CG12259 (Protein FAM50 homolog), Drosophila melanogaster

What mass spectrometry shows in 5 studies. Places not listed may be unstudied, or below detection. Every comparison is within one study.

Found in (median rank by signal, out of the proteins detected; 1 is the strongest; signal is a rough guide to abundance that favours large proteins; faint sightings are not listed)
  S2R+ cells [rank 2000 of 4200 (1 study)]
  preblastoderm embryo extract [rank 1600 of 2500 (1 study)]
  prepupa [rank 4300 of 6900 (1 study)]

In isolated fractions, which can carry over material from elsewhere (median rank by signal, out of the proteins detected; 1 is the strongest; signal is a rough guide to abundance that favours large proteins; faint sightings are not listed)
  L2-4 cells, soluble nuclear extract [rank 920 of 3800 (1 study)]

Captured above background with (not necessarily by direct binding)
  formaldehyde crosslinked vs non-crosslinked — oligo-dT polyA+ RNA pull-downs from Drosophila S2 cells — 10-fold (n=3)